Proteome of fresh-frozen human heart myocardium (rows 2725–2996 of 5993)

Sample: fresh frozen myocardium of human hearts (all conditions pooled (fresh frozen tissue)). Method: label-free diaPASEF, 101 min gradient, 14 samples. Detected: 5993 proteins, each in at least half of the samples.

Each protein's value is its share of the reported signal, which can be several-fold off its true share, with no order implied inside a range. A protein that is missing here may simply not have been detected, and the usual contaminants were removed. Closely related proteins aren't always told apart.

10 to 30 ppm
AAK1, AP2-associated protein kinase 1 [Q2M2I8]
AARSD1, Alanyl-tRNA editing protein Aarsd1 [Q9BTE6]
ABCF3, ATP-binding cassette sub-family F member 3 [Q9NUQ8]
ACACB, Acetyl-CoA carboxylase 2 [O00763]
ACAD10, Acyl-CoA dehydrogenase family member 10 [Q6JQN1]
ACOX1, Peroxisomal acyl-coenzyme A oxidase 1 [Q15067]
ACOX2, Peroxisomal acyl-coenzyme A oxidase 2 [Q99424]
ACSL6, Long-chain-fatty-acid--CoA ligase 6 [Q9UKU0]
ALDH16A1, Aldehyde dehydrogenase family 16 member A1 [Q8IZ83]
ALDH1A2, Retinal dehydrogenase 2 [O94788]
ALPL, Alkaline phosphatase, tissue-nonspecific isozyme [P05186]
ANTXR2, Anthrax toxin receptor 2 [P58335]
ARG1, Arginase-1 [P05089]
ARHGEF7, Rho guanine nucleotide exchange factor 7 [Q14155]
ARL2BP, ADP-ribosylation factor-like protein 2-binding protein [Q9Y2Y0]
ARMCX2, Armadillo repeat-containing X-linked protein 2 [Q7L311]
ATP6V1F, V-type proton ATPase subunit F [Q16864]
B3GLCT, Beta-1,3-glucosyltransferase [Q6Y288]
BAK1, Bcl-2 homologous antagonist/killer [Q16611]
BNIP2, BCL2/adenovirus E1B 19 kDa protein-interacting protein 2 [Q12982]
BOLA2, BolA-like protein 2 [Q9H3K6]
BPI, Bactericidal permeability-increasing protein [P17213]
BTNL9, Butyrophilin-like protein 9 [Q6UXG8]
CALCOCO1, Calcium-binding and coiled-coil domain-containing protein 1 [Q9P1Z2]
CAMK2A, Calcium/calmodulin-dependent protein kinase type II subunit alpha [Q9UQM7]
CCDC50, Coiled-coil domain-containing protein 50 [Q8IVM0]
CCZ1B/CCZ1, Vacuolar fusion protein CCZ1 homolog B [P86790]
CD5L, CD5 antigen-like [O43866]
CFD, Complement factor D [P00746]
CHKB, Choline/ethanolamine kinase [Q9Y259]
CLTA, Clathrin light chain A [P09496]
CMC4, Cx9C motif-containing protein 4 [P56277]
CMYA5, Cardiomyopathy-associated protein 5 [Q8N3K9]
COBL, Protein cordon-bleu [O75128]
COL12A1, Collagen alpha-1(XII) chain [Q99715]
COMMD10, COMM domain-containing protein 10 [Q9Y6G5]
COMMD5, COMM domain-containing protein 5 [Q9GZQ3]
COX11, Cytochrome c oxidase assembly protein COX11, mitochondrial [Q9Y6N1]
CPN2, Carboxypeptidase N subunit 2 [P22792]
CRBN, Protein cereblon [Q96SW2]
CSNK1D, Casein kinase I isoform delta [P48730]
CTBP2, C-terminal-binding protein 2 [P56545]
CTSC, Dipeptidyl peptidase 1 [P53634]
CUL2, Cullin-2 [Q13617]
CXADR, Coxsackievirus and adenovirus receptor [P78310]
DAZAP1, DAZ-associated protein 1 [Q96EP5]
DCTN6, Dynactin subunit 6 [O00399]
DCUN1D1, DCN1-like protein 1 [Q96GG9]
DLG1, Disks large homolog 1 [Q12959]
DMTN, Dematin [Q08495]
DNAJC8, DnaJ homolog subfamily C member 8 [O75937]
DPM1, Dolichol-phosphate mannosyltransferase subunit 1 [O60762]
DRG1, Developmentally-regulated GTP-binding protein 1 [Q9Y295]
DYNC1I1, Cytoplasmic dynein 1 intermediate chain 1 [O14576]
DYNLT3, Dynein light chain Tctex-type 3 [P51808]
EGFLAM, Pikachurin [Q63HQ2]
EIF2A, Eukaryotic translation initiation factor 2A [Q9BY44]
EIF2AK2, Interferon-induced, double-stranded RNA-activated protein kinase [P19525]
EIF2B2, Translation initiation factor eIF2B subunit beta [P49770]
EIF2B3, Translation initiation factor eIF2B subunit gamma [Q9NR50]
ENDOG, Endonuclease G, mitochondrial [Q14249]
EOGT, EGF domain-specific O-linked N-acetylglucosamine transferase [Q5NDL2]
EPM2AIP1, EPM2A-interacting protein 1 [Q7L775]
EPN1, Epsin-1 [Q9Y6I3]
EPN2, Epsin-2 [O95208]
EPS15, Epidermal growth factor receptor substrate 15 [P42566]
ERC1, ELKS/Rab6-interacting/CAST family member 1 [Q8IUD2]
ERLIN1, Erlin-1 [O75477]
ERMP1, Endoplasmic reticulum metallopeptidase 1 [Q7Z2K6]
EXOC6B, Exocyst complex component 6B [Q9Y2D4]
FAM114A2, Protein FAM114A2 [Q9NRY5]
FAM185A, Protein FAM185A [Q8N0U4]
FASN, Fatty acid synthase [P49327]
FBXO3, F-box only protein 3 [Q9UK99]
FBXO7, F-box only protein 7 [Q9Y3I1]
FSD2, Fibronectin type III and SPRY domain-containing protein 2 [A1L4K1]
FTO, Alpha-ketoglutarate-dependent dioxygenase FTO [Q9C0B1]
FUCA2, Plasma alpha-L-fucosidase [Q9BTY2]
GADD45GIP1, Large ribosomal subunit protein mL64 [Q8TAE8]
GAS6, Growth arrest-specific protein 6 [Q14393]
GATB, Glutamyl-tRNA(Gln) amidotransferase subunit B, mitochondrial [O75879]
GATM, Glycine amidinotransferase, mitochondrial [P50440]
GCA, Grancalcin [P28676]
GGH, Gamma-glutamyl hydrolase [Q92820]
GIPC2, PDZ domain-containing protein GIPC2 [Q8TF65]
GMFG, Glia maturation factor gamma [O60234]
GSDME, Gasdermin-E [O60443]
GSK3B, Glycogen synthase kinase-3 beta [P49841]
GSPT1, Eukaryotic peptide chain release factor GTP-binding subunit ERF3A [P15170]
GUF1, Translation factor GUF1, mitochondrial [Q8N442]
HACD3, Very-long-chain (3R)-3-hydroxyacyl-CoA dehydratase 3 [Q9P035]
HAX1, HCLS1-associated protein X-1 [O00165]
HBS1L, HBS1-like protein [Q9Y450]
HMBS, Porphobilinogen deaminase [P08397]
HNRNPA0, Heterogeneous nuclear ribonucleoprotein A0 [Q13151]
HOMER1, Homer protein homolog 1 [Q86YM7]
HSCB, Iron-sulfur cluster co-chaperone protein HscB [Q8IWL3]
HSP90AB4P, Putative heat shock protein HSP 90-beta 4 [Q58FF6]
HYI, Putative hydroxypyruvate isomerase [Q5T013]
IGKV1-16, Immunoglobulin kappa variable 1-16 [P04430]
IGLV3-10, Immunoglobulin lambda variable 3-10 [A0A075B6K4]
IGLV3-25, Immunoglobulin lambda variable 3-25 [P01717]
IGLV6-57, Immunoglobulin lambda variable 6-57 [P01721]
IGLV9-49, Immunoglobulin lambda variable 9-49 [A0A0B4J1Y8]
INPP4A, Inositol polyphosphate-4-phosphatase type I A [Q96PE3]
IQGAP2, Ras GTPase-activating-like protein IQGAP2 [Q13576]
ISCA1, Iron-sulfur cluster assembly 1 homolog, mitochondrial [Q9BUE6]
JMJD7, Bifunctional peptidase and (3S)-lysyl hydroxylase JMJD7 [P0C870]
KIFBP, KIF-binding protein [Q96EK5]
LGALS8, Galectin-8 [O00214]
LGALSL, Galectin-related protein [Q3ZCW2]
LIAS, Lipoyl synthase, mitochondrial [O43766]
LIMS2, LIM and senescent cell antigen-like-containing domain protein 2 [Q7Z4I7]
LSM3, U6 snRNA-associated Sm-like protein LSm3 [P62310]
LSM7, U6 snRNA-associated Sm-like protein LSm7 [Q9UK45]
MAGED2, Melanoma-associated antigen D2 [Q9UNF1]
MAN2B2, Epididymis-specific alpha-mannosidase [Q9Y2E5]
MAP1A, Microtubule-associated protein 1A [P78559]
MAP2K3, Dual specificity mitogen-activated protein kinase kinase 3 [P46734]
MAPDA, N6-Methyl-AMP deaminase [Q6DHV7]
MAPK3, Mitogen-activated protein kinase 3 [P27361]
MAPKAPK3, MAP kinase-activated protein kinase 3 [Q16644]
MAPRE3, Microtubule-associated protein RP/EB family member 3 [Q9UPY8]
MARCHF5, E3 ubiquitin-protein ligase MARCHF5 [Q9NX47]
MCAT, Malonyl-CoA-acyl carrier protein transacylase, mitochondrial [Q8IVS2]
MCFD2, Multiple coagulation factor deficiency protein 2 [Q8NI22]
MCUR1, Mitochondrial calcium uniporter regulator 1 [Q96AQ8]
METTL26, Methyltransferase-like 26 [Q96S19]
MFN1, Mitofusin-1 [Q8IWA4]
MGST1, Microsomal glutathione S-transferase 1 [P10620]
MKNK1, MAP kinase-interacting serine/threonine-protein kinase 1 [Q9BUB5]
MMP2, 72 kDa type IV collagenase [P08253]
MOB2, MOB kinase activator 2 [Q70IA6]
MRI1, Methylthioribose-1-phosphate isomerase [Q9BV20]
MRPL20, Large ribosomal subunit protein bL20m [Q9BYC9]
MRPL53, Large ribosomal subunit protein mL53 [Q96EL3]
MRPS18A, Large ribosomal subunit protein mL66 [Q9NVS2]
MTHFS, 5-formyltetrahydrofolate cyclo-ligase [P49914]
MTPAP, Poly(A) RNA polymerase, mitochondrial [Q9NVV4]
MTRF1L, Peptide chain release factor 1-like, mitochondrial [Q9UGC7]
MTUS2, Microtubule-associated tumor suppressor candidate 2 [Q5JR59]
MYCT1, Myc target protein 1 [Q8N699]
MYO1B, Unconventional myosin-Ib [O43795]
NAA10, N-alpha-acetyltransferase 10 [P41227]
NAA15, N-alpha-acetyltransferase 15, NatA auxiliary subunit [Q9BXJ9]
NAGA, Alpha-N-acetylgalactosaminidase [P17050]
NOP58, Nucleolar protein 58 [Q9Y2X3]
NUDCD1, NudC domain-containing protein 1 [Q96RS6]
NUDCD3, NudC domain-containing protein 3 [Q8IVD9]
NUDT2, Bis(5'-nucleosyl)-tetraphosphatase [asymmetrical] [P50583]
NUDT6, Nucleoside diphosphate-linked moiety X motif 6 [P53370]
NUP54, Nucleoporin p54 [Q7Z3B4]
NUP62, Nuclear pore glycoprotein p62 [P37198]
OAT, Ornithine aminotransferase, mitochondrial [P04181]
OGT, UDP-N-acetylglucosamine--peptide N-acetylglucosaminyltransferase 110 kDa subunit [O15294]
OLFML1, Olfactomedin-like protein 1 [Q6UWY5]
OSBPL1A, Oxysterol-binding protein-related protein 1 [Q9BXW6]
OSTF1, Osteoclast-stimulating factor 1 [Q92882]
OXA1L, Mitochondrial inner membrane protein OXA1L [Q15070]
OXR1, Oxidation resistance protein 1 [Q8N573]
PAXX, Protein PAXX [Q9BUH6]
PBDC1, Protein PBDC1 [Q9BVG4]
PC, Pyruvate carboxylase, mitochondrial [P11498]
PDE6D, Retinal rod rhodopsin-sensitive cGMP 3',5'-cyclic phosphodiesterase subunit delta [O43924]
PDLIM7, PDZ and LIM domain protein 7 [Q9NR12]
PDXDC1, Pyridoxal-dependent decarboxylase domain-containing protein 1 [Q6P996]
PERM1, PGC-1 and ERR-induced regulator in muscle protein 1 [Q5SV97]
PF4, Platelet factor 4 [P02776]
PGGT1B, Geranylgeranyl transferase type-1 subunit beta [P53609]
PGLYRP2, N-acetylmuramoyl-L-alanine amidase [Q96PD5]
PHGDH, D-3-phosphoglycerate dehydrogenase [O43175]
PHKG1, Phosphorylase b kinase gamma catalytic chain, skeletal muscle/heart isoform [Q16816]
PHYH, Phytanoyl-CoA dioxygenase, peroxisomal [O14832]
PIK3R4, Phosphoinositide 3-kinase regulatory subunit 4 [Q99570]
PIP4K2B, Phosphatidylinositol 5-phosphate 4-kinase type-2 beta [P78356]
PLCG1, 1-phosphatidylinositol 4,5-bisphosphate phosphodiesterase gamma-1 [P19174]
PLSCR1, Phospholipid scramblase 1 [O15162]
POLG2, DNA polymerase subunit gamma-2 [Q9UHN1]
PPBP, Platelet basic protein [P02775]
PPM1B, Protein phosphatase 1B [O75688]
PPP2R5E, Serine/threonine-protein phosphatase 2A 56 kDa regulatory subunit epsilon isoform [Q16537]
PPP4C, Serine/threonine-protein phosphatase 4 catalytic subunit [P60510]
PPP6C, Serine/threonine-protein phosphatase 6 catalytic subunit [O00743]
PRCP, Lysosomal Pro-X carboxypeptidase [P42785]
PRG4, Proteoglycan 4 [Q92954]
PRKAA1, 5'-AMP-activated protein kinase catalytic subunit alpha-1 [Q13131]
PRKN, E3 ubiquitin-protein ligase parkin [O60260]
PRORP, Mitochondrial ribonuclease P catalytic subunit [O15091]
PSMB10, Proteasome subunit beta type-10 [P40306]
PTDSS1, Phosphatidylserine synthase 1 [P48651]
PTX3, Pentraxin-related protein PTX3 [P26022]
PVR, Poliovirus receptor [P15151]
QNG1, Queuosine 5'-phosphate N-glycosylase/hydrolase [Q5T6V5]
QRSL1, Glutamyl-tRNA(Gln) amidotransferase subunit A, mitochondrial [Q9H0R6]
RAB29, Ras-related protein Rab-7L1 [O14966]
RAB3A, Ras-related protein Rab-3A [P20336]
RAB8A, Ras-related protein Rab-8A [P61006]
RAF1, RAF proto-oncogene serine/threonine-protein kinase [P04049]
RASIP1, Ras-interacting protein 1 [Q5U651]
RCC1, Regulator of chromosome condensation [P18754]
RCN2, Reticulocalbin-2 [Q14257]
RECQL, ATP-dependent DNA helicase Q1 [P46063]
RIGI, Antiviral innate immune response receptor RIG-I [O95786]
RILP, Rab-interacting lysosomal protein [Q96NA2]
RNASE4, Ribonuclease 4 [P34096]
RNPS1, RNA-binding protein with serine-rich domain 1 [Q15287]
RPS4Y1, Small ribosomal subunit protein eS4, Y isoform 1 [P22090]
RUFY1, RUN and FYVE domain-containing protein 1 [Q96T51]
RYR1, Ryanodine receptor 1 [P21817]
SAT2, Thialysine N-epsilon-acetyltransferase [Q96F10]
SCPEP1, Retinoid-inducible serine carboxypeptidase [Q9HB40]
SEC24B, Protein transport protein Sec24B [O95487]
SEC61G, Protein transport protein Sec61 subunit gamma [P60059]
SELENOP, Selenoprotein P [P49908]
SERINC1, Serine incorporator 1 [Q9NRX5]
SERPINA10, Protein Z-dependent protease inhibitor [Q9UK55]
SERPINA7, Thyroxine-binding globulin [P05543]
SF1, Splicing factor 1 [Q15637]
SH3BGRL2, SH3 domain-binding glutamic acid-rich-like protein 2 [Q9UJC5]
SIRT2, NAD-dependent protein deacetylase sirtuin-2 [Q8IXJ6]
SLC3A2, Amino acid transporter heavy chain SLC3A2 [P08195]
SMAP, Small acidic protein [O00193]
SNRNP200, U5 small nuclear ribonucleoprotein 200 kDa helicase [O75643]
SNRPF, Small nuclear ribonucleoprotein F [P62306]
SPAG9, C-Jun-amino-terminal kinase-interacting protein 4 [O60271]
SPHKAP, A-kinase anchor protein SPHKAP [Q2M3C7]
SQSTM1, Sequestosome-1 [Q13501]
STAT5B, Signal transducer and activator of transcription 5B [P51692]
STK3, Serine/threonine-protein kinase 3 [Q13188]
STX12, Syntaxin-12 [Q86Y82]
SWAP70, Switch-associated protein 70 [Q9UH65]
TACC2, Transforming acidic coiled-coil-containing protein 2 [O95359]
TAMM41, Phosphatidate cytidylyltransferase, mitochondrial [Q96BW9]
TAP1, Antigen peptide transporter 1 [Q03518]
TARS2, Threonine--tRNA ligase, mitochondrial [Q9BW92]
TEFM, Transcription elongation factor, mitochondrial [Q96QE5]
TERF2IP, Telomeric repeat-binding factor 2-interacting protein 1 [Q9NYB0]
THSD4, Thrombospondin type-1 domain-containing protein 4 [Q6ZMP0]
TIAL1, Nucleolysin TIAR [Q01085]
TMED1, Transmembrane emp24 domain-containing protein 1 [Q13445]
TMEM120A, Transmembrane protein 120A [Q9BXJ8]
TMT1B, Thiol S-methyltransferase TMT1B [Q6UX53]
TMX1, Thioredoxin-related transmembrane protein 1 [Q9H3N1]
TNKS1BP1, 182 kDa tankyrase-1-binding protein [Q9C0C2]
TNS2, Tensin-2 [Q63HR2]
TOMM40L, Mitochondrial import receptor subunit TOM40B [Q969M1]
TOP2B, DNA topoisomerase 2-beta [Q02880]
TP53RK, EKC/KEOPS complex subunit TP53RK [Q96S44]
TPMT, Thiopurine S-methyltransferase [P51580]
TRAPPC6B, Trafficking protein particle complex subunit 6B [Q86SZ2]
TRNT1, CCA tRNA nucleotidyltransferase 1, mitochondrial [Q96Q11]
UAP1, UDP-N-acetylhexosamine pyrophosphorylase [Q16222]
UBA5, Ubiquitin-like modifier-activating enzyme 5 [Q9GZZ9]
UBA6, Ubiquitin-like modifier-activating enzyme 6 [A0AVT1]
UBFD1, Ubiquitin domain-containing protein UBFD1 [O14562]
UFSP2, Ufm1-specific protease 2 [Q9NUQ7]
USP10, Ubiquitin carboxyl-terminal hydrolase 10 [Q14694]
USP47, Ubiquitin carboxyl-terminal hydrolase 47 [Q96K76]
VMP1, Vacuole membrane protein 1 [Q96GC9]
VPS13A, Intermembrane lipid transfer protein VPS13A [Q96RL7]
VPS26B, Vacuolar protein sorting-associated protein 26B [Q4G0F5]
VPS33A, Vacuolar protein sorting-associated protein 33A [Q96AX1]
VPS35L, VPS35 endosomal protein-sorting factor-like [Q7Z3J2]
VPS36, Vacuolar protein-sorting-associated protein 36 [Q86VN1]
VPS37A, Vacuolar protein sorting-associated protein 37A [Q8NEZ2]
VPS53, Vacuolar protein sorting-associated protein 53 homolog [Q5VIR6]
WASHC4, WASH complex subunit 4 [Q2M389]
WDR13, WD repeat-containing protein 13 [Q9H1Z4]
YES1, Tyrosine-protein kinase Yes [P07947]
YME1L1, ATP-dependent zinc metalloprotease YME1L1 [Q96TA2]
ZNF207, BUB3-interacting and GLEBS motif-containing protein ZNF207 [O43670]
ZYX, Zyxin [Q15942]